**Nitrogen starvation and the culture supernatant proteome of Serendipita vermifera**

Serendipita vermifera, an endomycorrhizal fungus, was grown in vitro either under nitrogen starvation or in a control medium with normal nitrogen and phosphate. Proteins in the culture supernatant were compared by label-free two-dimensional LC-MS/MS spectral counting. Fungi facing nitrogen limitation commonly release extracellular hydrolases to recover nitrogen from organic sources.

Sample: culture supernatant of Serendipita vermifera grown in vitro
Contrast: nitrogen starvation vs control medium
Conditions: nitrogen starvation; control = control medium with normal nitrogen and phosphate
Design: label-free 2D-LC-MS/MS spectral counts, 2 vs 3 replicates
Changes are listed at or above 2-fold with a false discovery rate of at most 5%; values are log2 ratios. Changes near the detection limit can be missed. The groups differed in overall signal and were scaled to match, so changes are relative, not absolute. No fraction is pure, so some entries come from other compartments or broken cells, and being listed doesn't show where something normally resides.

Of 339 proteins tested, 6 were higher and none lower in “nitrogen starvation” than in “control”.

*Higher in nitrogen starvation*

| gene | protein name | log2 ratio | consistent replicates |
| --- | --- | --- | --- |
| M408DRAFT_73840 | Peptide hydrolase | +5.1 | 2/2 |
| M408DRAFT_93800 | Extracellular metalloproteinase | +3.8 | 2/2 |
| M408DRAFT_177621 | Peptidase A1 domain-containing protein | +3.0 | 2/2 |

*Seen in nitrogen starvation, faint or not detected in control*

| gene name | protein name | replicates detected |
| --- | --- | --- |
| M408DRAFT_60879 | Lysine-specific metallo-endopeptidase domain-containing protein | 2/2 |
| M408DRAFT_17804 | 5'-nucleotidase | 2/2 |
| M408DRAFT_333314 | Peptide hydrolase | 2/2 |

Proteins higher under nitrogen starvation are almost all extracellular peptidases, including an extracellular metalloproteinase, an aspartic (A1 family) peptidase, a lysine-specific metallo-endopeptidase and peptide hydrolases, consistent with scavenging nitrogen from proteins. A 5'-nucleotidase, which can release nitrogen- and phosphate-containing compounds from nucleotides, is detected only under starvation. Fewer proteins were detected overall in the nitrogen-starved supernatants, so proteins that are less abundant there should be read with caution.